Title: Rattus norvegicus Mitochondrial import inner membrane translocase subunit Tim10 (Timm10) [P62074]

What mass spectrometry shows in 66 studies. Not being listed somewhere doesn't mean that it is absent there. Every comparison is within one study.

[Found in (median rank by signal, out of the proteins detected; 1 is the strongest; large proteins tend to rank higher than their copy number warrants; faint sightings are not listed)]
kidney tubules — #560 of 5900 (1 study)
glomerulus — #810 of 6200 (1 study)
heart — #780 of 4100 (10 studies, middle half 580 to 1000)
atrial cardiomyocytes — #810 of 4400 (1 study)
right ventricle — #950 of 3200 (2 studies, 550 to 1300)
medial prefrontal cortex — #1100 of 4500 (1 study)
nucleus accumbens — #1400 of 5900 (2 studies, 1100 to 1700)
heart ventricle — #860 of 2100 (1 study)
heart left ventricle — #1100 of 3300 (4 studies, 630 to 1900)
left ventricle — #1400 of 5400 (1 study)
spinal dorsal horn — #800 of 1700 (1 study)
cerebral cortex — #1300 of 3900 (1 study)
hippocampus — #1500 of 4200 (10 studies, middle half 1300 to 1700)
right atrium — #1800 of 5700 (1 study)
bone marrow mesenchymal stromal cells — #2000 of 7300 (1 study)
brain — #1400 of 3300 (5 studies, 480 to 2000)
neocortex — #1400 of 3300 (1 study)
left atrium — #1900 of 5600 (1 study)
visual cortex — #1100 of 1900 (1 study)
kidney — #1600 of 4000 (6 studies, 790 to 4800)
testis — #2200 of 5600 (1 study)
primary hepatocytes — #1400 of 2200 (1 study)
liver — #1800 of 3600 (8 studies, middle half 1300 to 2200)
cortical neurons — #2100 of 4700 (1 study)
lateral septum — #1900 of 3800 (1 study)
cerebellum molecular layer — #2300 of 5100 (1 study)
cardiomyocytes — #2200 of 4700 (2 studies, 860 to 3500)
INS-1E cells — #3200 of 10000 (1 study)
cerebellar white matter — #2300 of 4900 (1 study)
neurointermediate lobe of pituitary — #3000 of 7400 (2 studies, 2900 to 3000)
trigeminal ganglion — #2500 of 4800 (1 study)
spinal cord — #3100 of 6200 (3 studies, 3000 to 3900)
frontal cortex — #3100 of 5800 (2 studies, 1700 to 4500)
INS-1 cells — #2800 of 4600 (1 study)
medial amygdala — #2900 of 4500 (1 study)

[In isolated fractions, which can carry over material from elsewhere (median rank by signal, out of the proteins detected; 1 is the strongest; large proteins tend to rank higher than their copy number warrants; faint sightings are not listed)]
liver, microsomes — #1200 of 5400 (1 study)
INS-1E cells, membranes — #2500 of 9300 (1 study)

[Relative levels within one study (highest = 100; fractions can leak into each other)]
kidney 100, testis 44, lung 17
fractions of INS-1E cells: membranes 100, whole 67, nucleus 62

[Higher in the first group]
angiotumoroids of primary rat breast tumor cells co-cultured with adipose-derived microvascular fragments in low-attachment culture vs spheroids of rat adipose-derived microvascular fragments grown in low-attachment culture | angiotumoroid (tumor cells plus microvascular fragments) vs microvascular fragment spheroid | 1.7× (n=4)

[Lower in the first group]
neonatal rat ventricular myocytes in culture | Tbx18 transduction vs GFP transduction | 1.6× (n=5)

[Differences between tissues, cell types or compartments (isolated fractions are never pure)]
femoral bone tissue of rats | defect callus with scaffold vs contralateral bone, diabetic rats, 21 days | 1.6× higher (n=4)
heart tissue of rats | left atrium vs left ventricle | 1.6× lower (n=3)
Rattus norvegicus | lung vs kidney | 6.5× lower (n=4)
Rattus norvegicus | skeletal muscle vs liver, both fresh frozen | 2.2× higher (n=4)
Rattus norvegicus | skeletal muscle vs heart | 4.4× lower (n=8, technical repeats)
Rattus norvegicus | testis vs kidney | 2.2× lower (n=4)